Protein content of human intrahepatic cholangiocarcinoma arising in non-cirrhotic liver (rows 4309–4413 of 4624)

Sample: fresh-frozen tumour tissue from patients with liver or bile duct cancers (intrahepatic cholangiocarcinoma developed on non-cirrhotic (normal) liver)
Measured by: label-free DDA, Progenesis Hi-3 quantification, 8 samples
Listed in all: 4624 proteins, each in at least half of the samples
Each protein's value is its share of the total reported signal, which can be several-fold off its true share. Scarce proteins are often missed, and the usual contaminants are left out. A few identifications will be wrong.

{"rank": 4309, "gene": "CCDC93", "accession": "Q567U6", "amount (ppm)": 1.4, "seen in": "8/8"}
{"rank": 4310, "gene": "DHX36", "accession": "Q9H2U1", "amount (ppm)": 1.4, "seen in": "8/8"}
{"rank": 4311, "gene": "RNF13", "accession": "O43567", "amount (ppm)": 1.4, "seen in": "8/8"}
{"rank": 4312, "gene": "JAG1", "accession": "P78504", "amount (ppm)": 1.4, "seen in": "8/8"}
{"rank": 4313, "gene": "SDC2", "accession": "P34741", "amount (ppm)": 1.4, "seen in": "8/8"}
{"rank": 4314, "gene": "DOCK4", "accession": "Q8N1I0", "amount (ppm)": 1.4, "seen in": "8/8"}
{"rank": 4315, "gene": "NADSYN1", "accession": "Q6IA69", "amount (ppm)": 1.4, "seen in": "8/8"}
{"rank": 4316, "gene": "SLC6A14", "accession": "Q9UN76", "amount (ppm)": 1.4, "seen in": "8/8"}
{"rank": 4317, "gene": "INTS8", "accession": "Q75QN2", "amount (ppm)": 1.4, "seen in": "8/8"}
{"rank": 4318, "gene": "HPGD", "accession": "P15428", "amount (ppm)": 1.4, "seen in": "8/8"}
{"rank": 4319, "gene": "TMCC3", "accession": "Q9ULS5", "amount (ppm)": 1.3, "seen in": "8/8"}
{"rank": 4320, "gene": "CYGB", "accession": "Q8WWM9", "amount (ppm)": 1.3, "seen in": "8/8"}
{"rank": 4321, "gene": "DFFA", "accession": "O00273", "amount (ppm)": 1.3, "seen in": "8/8"}
{"rank": 4322, "gene": "MBL2", "accession": "P11226", "amount (ppm)": 1.3, "seen in": "8/8"}
{"rank": 4323, "gene": "HMGB2", "accession": "P26583", "amount (ppm)": 1.3, "seen in": "8/8"}
{"rank": 4324, "gene": "OGA", "accession": "O60502", "amount (ppm)": 1.3, "seen in": "8/8"}
{"rank": 4325, "gene": "ATP7B", "accession": "P35670", "amount (ppm)": 1.3, "seen in": "8/8"}
{"rank": 4326, "gene": "CTNNA2", "accession": "P26232", "amount (ppm)": 1.3, "seen in": "8/8"}
{"rank": 4327, "gene": "GPAT3", "accession": "Q53EU6", "amount (ppm)": 1.3, "seen in": "8/8"}
{"rank": 4328, "gene": "NTN4", "accession": "Q9HB63", "amount (ppm)": 1.3, "seen in": "8/8"}
{"rank": 4329, "gene": "ASNS", "accession": "P08243", "amount (ppm)": 1.3, "seen in": "7/8"}
{"rank": 4330, "gene": "MATN2", "accession": "O00339", "amount (ppm)": 1.3, "seen in": "8/8"}
{"rank": 4331, "gene": "SHC1", "accession": "P29353", "amount (ppm)": 1.3, "seen in": "8/8"}
{"rank": 4332, "gene": "CBX8", "accession": "Q9HC52", "amount (ppm)": 1.3, "seen in": "8/8"}
{"rank": 4333, "gene": "CYP17A1", "accession": "P05093", "amount (ppm)": 1.3, "seen in": "8/8"}
{"rank": 4334, "gene": "AAGAB", "accession": "Q6PD74", "amount (ppm)": 1.3, "seen in": "8/8"}
{"rank": 4335, "gene": "LCK", "accession": "P06239", "amount (ppm)": 1.3, "seen in": "8/8"}
{"rank": 4336, "gene": "SLC38A3", "accession": "Q99624", "amount (ppm)": 1.3, "seen in": "8/8"}
{"rank": 4337, "gene": "SIGLEC1", "accession": "Q9BZZ2", "amount (ppm)": 1.3, "seen in": "8/8"}
{"rank": 4338, "gene": "VPS39", "accession": "Q96JC1", "amount (ppm)": 1.3, "seen in": "8/8"}
{"rank": 4339, "gene": "PBX1", "accession": "P40424", "amount (ppm)": 1.3, "seen in": "8/8"}
{"rank": 4340, "gene": "MMP7", "accession": "P09237", "amount (ppm)": 1.3, "seen in": "8/8"}
{"rank": 4341, "gene": "TMEM181", "accession": "Q9P2C4", "amount (ppm)": 1.3, "seen in": "8/8"}
{"rank": 4342, "gene": "ABHD5", "accession": "Q8WTS1", "amount (ppm)": 1.3, "seen in": "8/8"}
{"rank": 4343, "gene": "AARS2", "accession": "Q5JTZ9", "amount (ppm)": 1.3, "seen in": "8/8"}
{"rank": 4344, "gene": "AKAP12", "accession": "Q02952", "amount (ppm)": 1.3, "seen in": "8/8"}
{"rank": 4345, "gene": "TMTC4", "accession": "Q5T4D3", "amount (ppm)": 1.2, "seen in": "8/8"}
{"rank": 4346, "gene": "MKI67", "accession": "P46013", "amount (ppm)": 1.2, "seen in": "8/8"}
{"rank": 4347, "gene": "TRIM33", "accession": "Q9UPN9", "amount (ppm)": 1.2, "seen in": "8/8"}
{"rank": 4348, "gene": "UPB1", "accession": "Q9UBR1", "amount (ppm)": 1.2, "seen in": "8/8"}
{"rank": 4349, "gene": "RPRD2", "accession": "Q5VT52", "amount (ppm)": 1.2, "seen in": "8/8"}
{"rank": 4350, "gene": "SNCG", "accession": "O76070", "amount (ppm)": 1.2, "seen in": "8/8"}
{"rank": 4351, "gene": "NUFIP2", "accession": "Q7Z417", "amount (ppm)": 1.2, "seen in": "8/8"}
{"rank": 4352, "gene": "C6orf89", "accession": "Q6UWU4", "amount (ppm)": 1.2, "seen in": "8/8"}
{"rank": 4353, "gene": "CPXM1", "accession": "Q96SM3", "amount (ppm)": 1.2, "seen in": "8/8"}
{"rank": 4354, "gene": "PRPH", "accession": "P41219", "amount (ppm)": 1.2, "seen in": "8/8"}
{"rank": 4355, "gene": "INPPL1", "accession": "O15357", "amount (ppm)": 1.2, "seen in": "8/8"}
{"rank": 4356, "gene": "F7", "accession": "P08709", "amount (ppm)": 1.2, "seen in": "8/8"}
{"rank": 4357, "gene": "FGFR1OP2", "accession": "Q9NVK5", "amount (ppm)": 1.2, "seen in": "8/8"}
{"rank": 4358, "gene": "STRA6", "accession": "Q9BX79", "amount (ppm)": 1.2, "seen in": "8/8"}
{"rank": 4359, "gene": "CREB1", "accession": "P16220", "amount (ppm)": 1.2, "seen in": "7/8"}
{"rank": 4360, "gene": "MTFR1L", "accession": "Q9H019", "amount (ppm)": 1.2, "seen in": "8/8"}
{"rank": 4361, "gene": "EPX", "accession": "P11678", "amount (ppm)": 1.2, "seen in": "8/8"}
{"rank": 4362, "gene": "PROC", "accession": "P04070", "amount (ppm)": 1.2, "seen in": "8/8"}
{"rank": 4363, "gene": "SLC6A1", "accession": "P30531", "amount (ppm)": 1.2, "seen in": "8/8"}
{"rank": 4364, "gene": "GGT7", "accession": "Q9UJ14", "amount (ppm)": 1.2, "seen in": "8/8"}
{"rank": 4365, "gene": "DDX55", "accession": "Q8NHQ9", "amount (ppm)": 1.2, "seen in": "7/8"}
{"rank": 4366, "gene": "FADS1", "accession": "O60427", "amount (ppm)": 1.2, "seen in": "8/8"}
{"rank": 4367, "gene": "RARRES1", "accession": "P49788", "amount (ppm)": 1.2, "seen in": "8/8"}
{"rank": 4368, "gene": "DIDO1", "accession": "Q9BTC0", "amount (ppm)": 1.1, "seen in": "8/8"}
{"rank": 4369, "gene": "MUC16", "accession": "Q8WXI7", "amount (ppm)": 1.1, "seen in": "8/8"}
{"rank": 4370, "gene": "DPP9", "accession": "Q86TI2", "amount (ppm)": 1.1, "seen in": "8/8"}
{"rank": 4371, "gene": "ARHGAP45", "accession": "Q92619", "amount (ppm)": 1.1, "seen in": "8/8"}
{"rank": 4372, "gene": "DMD", "accession": "P11532", "amount (ppm)": 1.1, "seen in": "8/8"}
{"rank": 4373, "gene": "MANEA", "accession": "Q5SRI9", "amount (ppm)": 1.1, "seen in": "8/8"}
{"rank": 4374, "gene": "DMAP1", "accession": "Q9NPF5", "amount (ppm)": 1.1, "seen in": "7/8"}
{"rank": 4375, "gene": "POLR1A", "accession": "O95602", "amount (ppm)": 1.1, "seen in": "8/8"}
{"rank": 4376, "gene": "AOC1", "accession": "P19801", "amount (ppm)": 1.1, "seen in": "8/8"}
{"rank": 4377, "gene": "MMP15", "accession": "P51511", "amount (ppm)": 1.1, "seen in": "8/8"}
{"rank": 4378, "gene": "RELL1", "accession": "Q8IUW5", "amount (ppm)": 1.1, "seen in": "8/8"}
{"rank": 4379, "gene": "TMF1", "accession": "P82094", "amount (ppm)": 1.1, "seen in": "8/8"}
{"rank": 4380, "gene": "SEMA4B", "accession": "Q9NPR2", "amount (ppm)": 1.1, "seen in": "8/8"}
{"rank": 4381, "gene": "TRAF3IP3", "accession": "Q9Y228", "amount (ppm)": 1.1, "seen in": "8/8"}
{"rank": 4382, "gene": "FLT1", "accession": "P17948", "amount (ppm)": 1.1, "seen in": "8/8"}
{"rank": 4383, "gene": "DPY19L3", "accession": "Q6ZPD9", "amount (ppm)": 1.1, "seen in": "8/8"}
{"rank": 4384, "gene": "CLC", "accession": "Q05315", "amount (ppm)": 1.1, "seen in": "8/8"}
{"rank": 4385, "gene": "ENPP3", "accession": "O14638", "amount (ppm)": 1.1, "seen in": "8/8"}
{"rank": 4386, "gene": "CNOT11", "accession": "Q9UKZ1", "amount (ppm)": 1.1, "seen in": "8/8"}
{"rank": 4387, "gene": "H1-1", "accession": "Q02539", "amount (ppm)": 1.1, "seen in": "8/8"}
{"rank": 4388, "gene": "TMEM143", "accession": "Q96AN5", "amount (ppm)": 1, "seen in": "8/8"}
{"rank": 4389, "gene": "DHRS2", "accession": "Q13268", "amount (ppm)": 1, "seen in": "8/8"}
{"rank": 4390, "gene": "HTRA3", "accession": "P83110", "amount (ppm)": 1, "seen in": "6/8"}
{"rank": 4391, "gene": "TMEM260", "accession": "Q9NX78", "amount (ppm)": 1, "seen in": "8/8"}
{"rank": 4392, "gene": "OTULIN", "accession": "Q96BN8", "amount (ppm)": 1, "seen in": "7/8"}
{"rank": 4393, "gene": "NOL11", "accession": "Q9H8H0", "amount (ppm)": 1, "seen in": "8/8"}
{"rank": 4394, "gene": "SDS", "accession": "P20132", "amount (ppm)": 1, "seen in": "8/8"}
{"rank": 4395, "gene": "BAG5", "accession": "Q9UL15", "amount (ppm)": 1, "seen in": "7/8"}
{"rank": 4396, "gene": "PHF3", "accession": "Q92576", "amount (ppm)": 1, "seen in": "7/8"}
{"rank": 4397, "gene": "CLDN4", "accession": "O14493", "amount (ppm)": 1, "seen in": "8/8"}
{"rank": 4398, "gene": "SYNM", "accession": "O15061", "amount (ppm)": 1, "seen in": "8/8"}
{"rank": 4399, "gene": "UQCC4", "accession": "Q4G0I0", "amount (ppm)": 1, "seen in": "6/8"}
{"rank": 4400, "gene": "CYP2J2", "accession": "P51589", "amount (ppm)": 1, "seen in": "8/8"}
{"rank": 4401, "gene": "EXOC6", "accession": "Q8TAG9", "amount (ppm)": 1, "seen in": "6/8"}
{"rank": 4402, "gene": "TTC13", "accession": "Q8NBP0", "amount (ppm)": 0.98, "seen in": "8/8"}
{"rank": 4403, "gene": "BICC1", "accession": "Q9H694", "amount (ppm)": 0.98, "seen in": "8/8"}
{"rank": 4404, "gene": "ARHGEF6", "accession": "Q15052", "amount (ppm)": 0.97, "seen in": "8/8"}
{"rank": 4405, "gene": "SARG", "accession": "Q9BW04", "amount (ppm)": 0.96, "seen in": "8/8"}
{"rank": 4406, "gene": "SYT1", "accession": "P21579", "amount (ppm)": 0.95, "seen in": "8/8"}
{"rank": 4407, "gene": "LSM1", "accession": "O15116", "amount (ppm)": 0.95, "seen in": "8/8"}
{"rank": 4408, "gene": "TRIP11", "accession": "Q15643", "amount (ppm)": 0.94, "seen in": "8/8"}
{"rank": 4409, "gene": "SERPINA7", "accession": "P05543", "amount (ppm)": 0.94, "seen in": "8/8"}
{"rank": 4410, "gene": "LYAR", "accession": "Q9NX58", "amount (ppm)": 0.94, "seen in": "8/8"}
{"rank": 4411, "gene": "SIPA1", "accession": "Q96FS4", "amount (ppm)": 0.94, "seen in": "8/8"}
{"rank": 4412, "gene": "TCAF1", "accession": "Q9Y4C2", "amount (ppm)": 0.93, "seen in": "8/8"}
{"rank": 4413, "gene": "HIF1AN", "accession": "Q9NWT6", "amount (ppm)": 0.93, "seen in": "8/8"}